ISCA2, Iron-sulfur cluster assembly 2, Chlorocebus sabaeus

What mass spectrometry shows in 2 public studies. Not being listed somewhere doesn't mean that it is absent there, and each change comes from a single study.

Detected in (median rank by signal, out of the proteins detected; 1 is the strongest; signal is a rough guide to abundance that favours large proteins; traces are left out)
• Vero E6 cells	#3000 of 6100 (1 study)
• Vero E6 cells (Chlorocebus sabaeus with Severe acute respiratory syndrome coronavirus 2)	#3400 of 6100 (1 study)
• COS-7 cells	#5100 of 7900 (1 study)